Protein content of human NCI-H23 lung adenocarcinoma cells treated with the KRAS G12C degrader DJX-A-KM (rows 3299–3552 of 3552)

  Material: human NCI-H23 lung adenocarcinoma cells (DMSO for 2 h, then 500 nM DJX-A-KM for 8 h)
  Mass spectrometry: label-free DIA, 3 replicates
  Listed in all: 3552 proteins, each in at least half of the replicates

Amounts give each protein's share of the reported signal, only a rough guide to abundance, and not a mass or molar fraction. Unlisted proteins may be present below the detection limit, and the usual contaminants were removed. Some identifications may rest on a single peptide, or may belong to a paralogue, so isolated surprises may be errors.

  CCNT1 (Cyclin-T1) [O60563] — 9.5 ppm
  NF2 (Merlin) [P35240] — 9.5 ppm
  MTA1 (Metastasis-associated protein MTA1) [Q13330] — 9.5 ppm
  FIS1 (Mitochondrial fission 1 protein) [Q9Y3D6] — 9.4 ppm
  PITHD1 (PITH domain-containing protein 1) [Q9GZP4] — 9.4 ppm
  DUSP11 (RNA/RNP complex-1-interacting phosphatase) [O75319] — 9.4 ppm
  CRAT (Carnitine O-acetyltransferase) [P43155] — 9.4 ppm
  CFAP20 (Cilia- and flagella-associated protein 20) [Q9Y6A4] — 9.3 ppm
  CTU2 (Cytoplasmic tRNA 2-thiolation protein 2) [Q2VPK5] — 9.3 ppm
  PEX19 (Peroxisomal biogenesis factor 19) [P40855] — 9.1 ppm
  DARS2 (Aspartate--tRNA ligase, mitochondrial) [Q6PI48] — 9.1 ppm
  USP24 (Ubiquitin carboxyl-terminal hydrolase 24) [Q9UPU5] — 9.1 ppm
  BRK1 (Protein BRICK1) [Q8WUW1] — 9.1 ppm
  ERCC6 (Chimeric ERCC6-PGBD3 protein) [P0DP91] — 9.1 ppm
  NEDD1 (Protein NEDD1) [Q8NHV4] — 9.1 ppm
  BPNT1 (3'(2'),5'-bisphosphate nucleotidase 1) [O95861] — 9.1 ppm
  CLCN7 (H(+)/Cl(-) exchange transporter 7) [P51798] — 9 ppm
  RDH13 (Retinol dehydrogenase 13) [Q8NBN7] — 9 ppm
  TKFC (Triokinase/FMN cyclase) [Q3LXA3] — 9 ppm
  GRK2 (Beta-adrenergic receptor kinase 1) [P25098] — 9 ppm
  MAP1LC3A/MAP1LC3B2/MAP1LC3B (Microtubule-associated protein 1 light chain 3 alpha) [Q9H492] — 8.9 ppm
  ARK2N (Protein ARK2N) [Q96B23] — 8.9 ppm
  ZDHHC5 (Palmitoyltransferase ZDHHC5) [Q9C0B5] — 8.9 ppm
  AP3S2 (AP-3 complex subunit sigma-2) [P59780] — 8.9 ppm
  FANCI (Fanconi anemia group I protein) [Q9NVI1] — 8.9 ppm
  SLC30A7 (Zinc transporter 7) [Q8NEW0] — 8.9 ppm
  THNSL1 (Threonine synthase-like 1) [Q8IYQ7] — 8.8 ppm
  MRFAP1 (MORF4 family-associated protein 1) [Q9Y605] — 8.8 ppm
  SYF2 (Pre-mRNA-splicing factor SYF2) [O95926] — 8.8 ppm
  CCNH (Cyclin-H) [P51946] — 8.8 ppm
  ZNF280C (Zinc finger protein 280C) [Q8ND82] — 8.7 ppm
  CLCC1 (Chloride channel CLIC-like protein 1) [Q96S66] — 8.7 ppm
  L1CAM (Neural cell adhesion molecule L1) [P32004] — 8.7 ppm
  LGALS8 (Galectin-8) [O00214] — 8.7 ppm
  MRPS21 (Small ribosomal subunit protein bS21m) [P82921] — 8.7 ppm
  LRRFIP2 (Leucine-rich repeat flightless-interacting protein 2) [Q9Y608] — 8.7 ppm
  CNOT4 (CCR4-NOT transcription complex subunit 4) [O95628] — 8.6 ppm
  B4GALT1 (Beta-1,4-galactosyltransferase 1) [P15291] — 8.6 ppm
  DCUN1D1 (DCN1-like protein 1) [Q96GG9] — 8.6 ppm
  ATP11A (Phospholipid-transporting ATPase IH) [P98196] — 8.6 ppm
  ZC3H4 (Zinc finger CCCH domain-containing protein 4) [Q9UPT8] — 8.6 ppm
  SRBD1 (S1 RNA-binding domain-containing protein 1) [Q8N5C6] — 8.6 ppm
  VPS33A (Vacuolar protein sorting-associated protein 33A) [Q96AX1] — 8.5 ppm
  RELCH (RAB11-binding protein RELCH) [Q9P260] — 8.5 ppm
  MED6 (Mediator of RNA polymerase II transcription subunit 6) [O75586] — 8.5 ppm
  ARMCX3 (Armadillo repeat-containing X-linked protein 3) [Q9UH62] — 8.5 ppm
  IGF1R (Insulin-like growth factor 1 receptor) [P08069] — 8.4 ppm
  CNOT10 (CCR4-NOT transcription complex subunit 10) [Q9H9A5] — 8.3 ppm
  LDB2/LDB1 (LIM domain-binding protein 2) [O43679] — 8.3 ppm
  YIPF5 (Protein YIPF5) [Q969M3] — 8.3 ppm
  MTPAP (Poly(A) RNA polymerase, mitochondrial) [Q9NVV4] — 8.3 ppm
  HLA-C (HLA class I histocompatibility antigen, C alpha chain) [P10321] — 8.3 ppm
  PTCD1 (Pentatricopeptide repeat-containing protein 1, mitochondrial) [O75127] — 8.3 ppm
  DOCK7 (Dedicator of cytokinesis protein 7) [Q96N67] — 8.3 ppm
  CLPTM1 (Putative lipid scramblase CLPTM1) [O96005] — 8.2 ppm
  PPIL2 (RING-type E3 ubiquitin-protein ligase PPIL2) [Q13356] — 8.2 ppm
  PAPOLB/PAPOLA/PAPOLG (Poly(A) polymerase beta) [Q9NRJ5] — 8.2 ppm
  CENPB (Major centromere autoantigen B) [P07199] — 8.1 ppm
  WDR26 (WD repeat-containing protein 26) [Q9H7D7] — 8.1 ppm
  URB2 (Unhealthy ribosome biogenesis protein 2 homolog) [Q14146] — 8.1 ppm
  OSBPL11/OSBPL10 (Oxysterol-binding protein-related protein 11) [Q9BXB4] — 8.1 ppm
  SEC63 (Translocation protein SEC63 homolog) [Q9UGP8] — 8.1 ppm
  ARID1B (AT-rich interactive domain-containing protein 1B) [Q8NFD5] — 8.1 ppm
  GOLGA2 (Golgin subfamily A member 2) [Q08379] — 8 ppm
  WTIP/AJUBA/LIMD1 (Wilms tumor protein 1-interacting protein) [A6NIX2] — 8 ppm
  ACAP2 (Arf-GAP with coiled-coil, ANK repeat and PH domain-containing protein 2) [Q15057] — 7.9 ppm
  NFATC2IP (NFATC2-interacting protein) [Q8NCF5] — 7.9 ppm
  CHCHD4 (Mitochondrial intermembrane space import and assembly protein 40) [Q8N4Q1] — 7.9 ppm
  AHCTF1 (Protein ELYS) [Q8WYP5] — 7.9 ppm
  AKAP1 (A-kinase anchor protein 1, mitochondrial) [Q92667] — 7.9 ppm
  RPRD2 (Regulation of nuclear pre-mRNA domain-containing protein 2) [Q5VT52] — 7.8 ppm
  HELZ2 (3'-5' exoribonuclease HELZ2) [Q9BYK8] — 7.8 ppm
  MBD2 (Methyl-CpG-binding domain protein 2) [Q9UBB5] — 7.8 ppm
  POP4 (Ribonuclease P protein subunit p29) [O95707] — 7.8 ppm
  ATP6V1F (V-type proton ATPase subunit F) [Q16864] — 7.8 ppm
  CYB5R1 (NADH-cytochrome b5 reductase 1) [Q9UHQ9] — 7.8 ppm
  COMMD3 (COMM domain-containing protein 3) [Q9UBI1] — 7.7 ppm
  ZNF800 (Zinc finger protein 800) [Q2TB10] — 7.7 ppm
  TMX4 (Thioredoxin-related transmembrane protein 4) [Q9H1E5] — 7.7 ppm
  NELFCD (Negative elongation factor C/D) [Q8IXH7] — 7.7 ppm
  TMOD2 (Tropomodulin-2) [Q9NZR1] — 7.7 ppm
  CSRP2 (Cysteine and glycine-rich protein 2) [Q16527] — 7.6 ppm
  NDUFA12 (NADH dehydrogenase [ubiquinone] 1 alpha subcomplex subunit 12) [Q9UI09] — 7.6 ppm
  INTS7 (Integrator complex subunit 7) [Q9NVH2] — 7.6 ppm
  VTI1B (Vesicle transport through interaction with t-SNAREs homolog 1B) [Q9UEU0] — 7.6 ppm
  NCAPD3 (Condensin-2 complex subunit D3) [P42695] — 7.6 ppm
  METTL2A/METTL2B (tRNA N(3)-cytidine methyltransferase METTL2A) [Q96IZ6] — 7.5 ppm
  NADSYN1 (Glutamine-dependent NAD(+) synthetase) [Q6IA69] — 7.5 ppm
  TLK1 (Serine/threonine-protein kinase tousled-like 1) [Q9UKI8] — 7.4 ppm
  LATS1 (Serine/threonine-protein kinase LATS1) [O95835] — 7.4 ppm
  UBAC2 (Ubiquitin-associated domain-containing protein 2) [Q8NBM4] — 7.4 ppm
  RANBP10 (Ran-binding protein 10) [Q6VN20] — 7.3 ppm
  NUF2 (Kinetochore protein Nuf2) [Q9BZD4] — 7.3 ppm
  ESS2 (Splicing factor ESS-2 homolog) [Q96DF8] — 7.3 ppm
  LDAH (Lipid droplet-associated hydrolase) [Q9H6V9] — 7.3 ppm
  PEX14 (Peroxisomal membrane protein PEX14) [O75381] — 7.2 ppm
  MRPL35 (Large ribosomal subunit protein bL35m) [Q9NZE8] — 7.2 ppm
  ERGIC1 (Endoplasmic reticulum-Golgi intermediate compartment protein 1) [Q969X5] — 7.1 ppm
  QSOX2 (Sulfhydryl oxidase 2) [Q6ZRP7] — 7.1 ppm
  EP400 (E1A-binding protein p400) [Q96L91] — 7.1 ppm
  LUC7L (Putative RNA-binding protein Luc7-like 1) [Q9NQ29] — 7.1 ppm
  HPF1 (Histone PARylation factor 1) [Q9NWY4] — 7 ppm
  IMMP1L (Mitochondrial inner membrane protease subunit 1) [Q96LU5] — 6.9 ppm
  MPST (3-mercaptopyruvate sulfurtransferase) [P25325] — 6.9 ppm
  CHMP6 (Charged multivesicular body protein 6) [Q96FZ7] — 6.9 ppm
  PIP4K2A (Phosphatidylinositol 5-phosphate 4-kinase type-2 alpha) [P48426] — 6.9 ppm
  HSD17B8 ((3R)-3-hydroxyacyl-CoA dehydrogenase) [Q92506] — 6.9 ppm
  NPC2 (NPC intracellular cholesterol transporter 2) [P61916] — 6.8 ppm
  MFF (Mitochondrial fission factor) [Q9GZY8] — 6.8 ppm
  PRPSAP1 (Phosphoribosyl pyrophosphate synthase-associated protein 1) [Q14558] — 6.8 ppm
  NUDT4/NUDT10/NUDT11/… (Diphosphoinositol polyphosphate phosphohydrolase 2) [Q9NZJ9] — 6.8 ppm
  OTUD4 (OTU domain-containing protein 4) [Q01804] — 6.7 ppm
  ATRX (Transcriptional regulator ATRX) [P46100] — 6.6 ppm
  SURF1 (Surfeit locus protein 1) [Q15526] — 6.6 ppm
  PLXNB2 (Plexin-B2) [O15031] — 6.6 ppm
  ZMYM3 (Zinc finger MYM-type protein 3) [Q14202] — 6.6 ppm
  ATG9A (Autophagy-related protein 9A) [Q7Z3C6] — 6.5 ppm
  SARS2 (Serine--tRNA ligase, mitochondrial) [Q9NP81] — 6.5 ppm
  TMA16 (Translation machinery-associated protein 16) [Q96EY4] — 6.4 ppm
  RPAP1 (RNA polymerase II-associated protein 1) [Q9BWH6] — 6.4 ppm
  HMCES (Abasic site processing protein HMCES) [Q96FZ2] — 6.4 ppm
  DDX19B (ATP-dependent RNA helicase DDX19B) [Q9UMR2] — 6.4 ppm
  KIF21B/KIF21A (Kinesin-like protein KIF21B) [O75037] — 6.3 ppm
  SH3BP1/BARGIN (SH3 domain-binding protein 1) [Q9Y3L3] — 6.3 ppm
  EPB41L2 (Band 4.1-like protein 2) [O43491] — 6.3 ppm
  CAB39 (Calcium-binding protein 39) [Q9Y376] — 6.2 ppm
  STK32C (Serine/threonine-protein kinase 32C) [Q86UX6] — 6.2 ppm
  CKAP2L (Cytoskeleton-associated protein 2-like) [Q8IYA6] — 6.2 ppm
  DAP (Death-associated protein 1) [P51397] — 6.2 ppm
  PHC2 (Polyhomeotic-like protein 2) [Q8IXK0] — 6.1 ppm
  TRAPPC5 (Trafficking protein particle complex subunit 5) [Q8IUR0] — 6.1 ppm
  CDC42BPB (Serine/threonine-protein kinase MRCK beta) [Q9Y5S2] — 6.1 ppm
  STAT6 (Signal transducer and activator of transcription 6) [P42226] — 6.1 ppm
  MDN1 (Midasin) [Q9NU22] — 6 ppm
  DPP7 (Dipeptidyl peptidase 2) [Q9UHL4] — 6 ppm
  UNG (Uracil-DNA glycosylase) [P13051] — 6 ppm
  GALNTL5 (Inactive polypeptide N-acetylgalactosaminyltransferase-like protein 5) [Q7Z4T8] — 6 ppm
  BTN2A2/BTN2A1 (Butyrophilin subfamily 2 member A2) [Q8WVV5] — 6 ppm
  DYRK1B (Dual specificity tyrosine-phosphorylation-regulated kinase 1B) [Q9Y463] — 6 ppm
  POLR1F (DNA-directed RNA polymerase I subunit RPA43) [Q3B726] — 6 ppm
  NHERF2 (Na(+)/H(+) exchange regulatory cofactor NHE-RF2) [Q15599] — 5.9 ppm
  YPEL5 (Protein yippee-like 5) [P62699] — 5.9 ppm
  RNF25 (E3 ubiquitin-protein ligase RNF25) [Q96BH1] — 5.9 ppm
  CCDC93 (Coiled-coil domain-containing protein 93) [Q567U6] — 5.8 ppm
  SETDB2 (Histone-lysine N-methyltransferase SETDB2) [Q96T68] — 5.8 ppm
  CEL (Bile salt-activated lipase) [P19835] — 5.8 ppm
  WIZ (Protein Wiz) [O95785] — 5.8 ppm
  RETSAT (All-trans-retinol 13,14-reductase) [Q6NUM9] — 5.8 ppm
  MCUR1 (Mitochondrial calcium uniporter regulator 1) [Q96AQ8] — 5.8 ppm
  NR3C1 (Glucocorticoid receptor) [P04150] — 5.8 ppm
  KMT2A (Histone-lysine N-methyltransferase 2A) [Q03164] — 5.7 ppm
  PRKACA/PRKACB (cAMP-dependent protein kinase catalytic subunit alpha) [P17612] — 5.7 ppm
  SAP130 (Histone deacetylase complex subunit SAP130) [Q9H0E3] — 5.7 ppm
  HARS2 (Histidine--tRNA ligase, mitochondrial) [P49590] — 5.7 ppm
  EPN2 (Epsin-2) [O95208] — 5.7 ppm
  DDX11/DDX11L8 (ATP-dependent DNA helicase DDX11) [Q96FC9] — 5.7 ppm
  GPAT4 (Glycerol-3-phosphate acyltransferase 4) [Q86UL3] — 5.6 ppm
  RBM5 (RNA-binding protein 5) [P52756] — 5.6 ppm
  ISOC2 (Isochorismatase domain-containing protein 2) [Q96AB3] — 5.6 ppm
  TNFRSF10B (Tumor necrosis factor receptor superfamily member 10B) [O14763] — 5.5 ppm
  DHTKD1 (2-oxoadipate dehydrogenase complex component E1) [Q96HY7] — 5.5 ppm
  NUDCD3 (NudC domain-containing protein 3) [Q8IVD9] — 5.4 ppm
  TTI2 (TELO2-interacting protein 2) [Q6NXR4] — 5.4 ppm
  MED24 (Mediator of RNA polymerase II transcription subunit 24) [O75448] — 5.4 ppm
  BRD4 (Bromodomain-containing protein 4) [O60885] — 5.3 ppm
  TAF4 (Transcription initiation factor TFIID subunit 4) [O00268] — 5.3 ppm
  CDCA7 (Cell division cycle-associated protein 7) [Q9BWT1] — 5.3 ppm
  LAMC1 (Laminin subunit gamma-1) [P11047] — 5.3 ppm
  RPUSD3 (Mitochondrial mRNA pseudouridine synthase RPUSD3) [Q6P087] — 5.3 ppm
  HSP90AB4P (Putative heat shock protein HSP 90-beta 4) [Q58FF6] — 5.3 ppm
  MAGEA3/MAGEA12 (Melanoma-associated antigen 3) [P43357] — 5.2 ppm
  C12orf56 (Uncharacterized protein C12orf56) [Q8IXR9] — 5.2 ppm
  DENND5B (DENN domain-containing protein 5B) [Q6ZUT9] — 5.2 ppm
  PRKY/MAPKAPK2/PRKX/… (Putative serine/threonine-protein kinase PRKY) [O43930] — 5.2 ppm
  AEBP2 (Zinc finger protein AEBP2) [Q6ZN18] — 5.1 ppm
  MLST8 (Target of rapamycin complex subunit LST8) [Q9BVC4] — 5.1 ppm
  MED29 (Mediator of RNA polymerase II transcription subunit 29) [Q9NX70] — 5.1 ppm
  DEGS1 (Sphingolipid delta(4)-desaturase DES1) [O15121] — 5.1 ppm
  AARS2 (Alanine--tRNA ligase, mitochondrial) [Q5JTZ9] — 5.1 ppm
  PTGR2 (Prostaglandin reductase 2) [Q8N8N7] — 5 ppm
  REPIN1 (DNA-binding protein REPIN1) [Q9BWE0] — 5 ppm
  ARF6 (ADP-ribosylation factor 6) [P62330] — 5 ppm
  SPATS2 (Spermatogenesis-associated serine-rich protein 2) [Q86XZ4] — 5 ppm
  PHACTR4 (Phosphatase and actin regulator 4) [Q8IZ21] — 4.9 ppm
  ZBTB8OS (Protein archease) [Q8IWT0] — 4.9 ppm
  ORC4 (Origin recognition complex subunit 4) [O43929] — 4.9 ppm
  KALRN (Kalirin) [O60229] — 4.8 ppm
  SEC24A (Protein transport protein Sec24A) [O95486] — 4.8 ppm
  RIDA (2-iminobutanoate/2-iminopropanoate deaminase) [P52758] — 4.8 ppm
  MED18 (Mediator of RNA polymerase II transcription subunit 18) [Q9BUE0] — 4.8 ppm
  EML3 (Echinoderm microtubule-associated protein-like 3) [Q32P44] — 4.7 ppm
  KAT7 (Histone acetyltransferase KAT7) [O95251] — 4.7 ppm
  CORO1A (Coronin-1A) [P31146] — 4.7 ppm
  BCL9L (B-cell CLL/lymphoma 9-like protein) [Q86UU0] — 4.6 ppm
  MEIOC (Meiosis-specific coiled-coil domain-containing protein MEIOC) [A2RUB1] — 4.6 ppm
  ARHGEF11 (Rho guanine nucleotide exchange factor 11) [O15085] — 4.5 ppm
  GRIPAP1 (GRIP1-associated protein 1) [Q4V328] — 4.5 ppm
  ZNF217 (Zinc finger protein 217) [O75362] — 4.5 ppm
  NT5DC3 (5'-nucleotidase domain-containing protein 3) [Q86UY8] — 4.5 ppm
  TUBB4A (Tubulin beta-4A chain) [P04350] — 4.5 ppm
  DHRS1 (Dehydrogenase/reductase SDR family member 1) [Q96LJ7] — 4.5 ppm
  CASC3 (Protein CASC3) [O15234] — 4.4 ppm
  TRIM24 (Transcription intermediary factor 1-alpha) [O15164] — 4.4 ppm
  RBM33 (RNA-binding protein 33) [Q96EV2] — 4.4 ppm
  ZMYND8 (MYND-type zinc finger-containing chromatin reader ZMYND8) [Q9ULU4] — 4.4 ppm
  TPP1 (Tripeptidyl-peptidase 1) [Q5IS74] — 4.4 ppm
  NF1 (Neurofibromin) [P21359] — 4.3 ppm
  OGFOD1 (Prolyl 3-hydroxylase OGFOD1) [Q8N543] — 4.2 ppm
  HTRA2 (Serine protease HTRA2, mitochondrial) [O43464] — 4.1 ppm
  TRMT11 (tRNA (guanine(10)-N(2))-methyltransferase TRMT11) [Q7Z4G4] — 4.1 ppm
  INTS4 (Integrator complex subunit 4) [Q96HW7] — 4 ppm
  TIMM10B (Mitochondrial import inner membrane translocase subunit Tim10 B) [Q9Y5J6] — 4 ppm
  RAB34 (Ras-related protein Rab-34, isoform NARR) [P0DI83] — 3.9 ppm
  COX7A2L (Cytochrome c oxidase subunit 7A2-like, mitochondrial) [O14548] — 3.8 ppm
  ARHGEF10 (Rho guanine nucleotide exchange factor 10) [O15013] — 3.8 ppm
  CHMP4A (Charged multivesicular body protein 4a) [Q9BY43] — 3.7 ppm
  STX16 (Syntaxin-16) [O14662] — 3.7 ppm
  MLLT1 (Protein ENL) [Q03111] — 3.7 ppm
  EIF2D (Eukaryotic translation initiation factor 2D) [P41214] — 3.7 ppm
  SIRT5 (NAD-dependent protein deacylase sirtuin-5, mitochondrial) [Q9NXA8] — 3.6 ppm
  LINC01600 (Uncharacterized protein encoded by LINC01600) [Q96MT4] — 3.6 ppm
  FAM117B (Protein FAM117B) [Q6P1L5] — 3.5 ppm
  DYNLT1 (Dynein light chain Tctex-type 1) [P63172] — 3.5 ppm
  LHPP (Phospholysine phosphohistidine inorganic pyrophosphate phosphatase) [Q9H008] — 3.5 ppm
  CTNNAL1 (Alpha-catulin) [Q9UBT7] — 3.5 ppm
  HUS1 (Checkpoint protein HUS1) [O60921] — 3.5 ppm
  XYLB (Xylulose kinase) [O75191] — 3.4 ppm
  VPS51 (Vacuolar protein sorting-associated protein 51 homolog) [Q9UID3] — 3.3 ppm
  NUDT16L1/NUDT16 (Tudor-interacting repair regulator protein) [Q9BRJ7] — 3.3 ppm
  BCAP29 (B-cell receptor-associated protein 29) [Q9UHQ4] — 3.2 ppm
  CDC40 (Pre-mRNA-processing factor 17) [O60508] — 3.1 ppm
  ZNF24 (Zinc finger protein 24) [P17028] — 3.1 ppm
  CRIP2 (Cysteine-rich protein 2) [P52943] — 3 ppm
  GPATCH8 (G patch domain-containing protein 8) [Q9UKJ3] — 3 ppm
  PPOX (Protoporphyrinogen oxidase) [P50336] — 2.8 ppm
  TBC1D5 (TBC1 domain family member 5) [Q92609] — 2.7 ppm
  LMO7 (LIM domain only protein 7) [Q8WWI1] — 2.7 ppm
  PRKCI (Protein kinase C iota type) [P41743] — 2.7 ppm
  TXNL4A (Thioredoxin-like protein 4A) [P83876] — 2.7 ppm
  SCPEP1 (Retinoid-inducible serine carboxypeptidase) [Q9HB40] — 2.6 ppm
  NFXL1 (NF-X1-type zinc finger protein NFXL1) [Q6ZNB6] — 2.5 ppm
  MED14 (Mediator of RNA polymerase II transcription subunit 14) [O60244] — 2.5 ppm
  KIFC3 (Kinesin-like protein KIFC3) [Q9BVG8] — 2.4 ppm
  EFL1 (Elongation factor-like GTPase 1) [Q7Z2Z2] — 2.3 ppm
  MRM1 (rRNA methyltransferase 1, mitochondrial) [Q6IN84] — 2.2 ppm
  CHUK (Inhibitor of nuclear factor kappa-B kinase subunit alpha) [O15111] — 2.1 ppm
  PMS2 (Mismatch repair endonuclease PMS2) [P54278] — 2.1 ppm
  GFM2 (Ribosome-releasing factor 2, mitochondrial) [Q969S9] — 2.1 ppm
  WDR45B (WD repeat domain phosphoinositide-interacting protein 3) [Q5MNZ6] — 2 ppm
  GOLPH3 (Golgi phosphoprotein 3) [Q9H4A6] — 1.9 ppm
  BCL2L12 (Bcl-2-like protein 12) [Q9HB09] — 1.9 ppm
  HOOK1 (Protein Hook homolog 1) [Q9UJC3] — 1.9 ppm
  DDX55 (ATP-dependent RNA helicase DDX55) [Q8NHQ9] — 1.5 ppm
  STOM (Stomatin) [P27105] — 0.85 ppm